Title: Bacillus subtilis immR, HTH-type transcriptional regulator ImmR

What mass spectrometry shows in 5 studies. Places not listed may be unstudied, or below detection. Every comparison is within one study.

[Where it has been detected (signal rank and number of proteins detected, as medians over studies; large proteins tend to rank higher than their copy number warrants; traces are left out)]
• spores and germinating cells  rank 550 of 1500 (1 study)
• cultured cells  rank 780 of 2000 (2 studies, 740 to 810)
• pellicle biofilm  rank 1100 of 2500 (1 study)

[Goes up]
• subtilin-induced IsaA production (2 h) vs non-induced — cytosolic fraction of Bacillus subtilis 168 carrying pRAG3::isaA grown in LB medium — quantified only in IsaA induced (n=3)
• 20 h vs 8 h of biofilm growth — pellicle biofilm of Bacillus subtilis NCIB 3610 — 1.5-fold (n=3)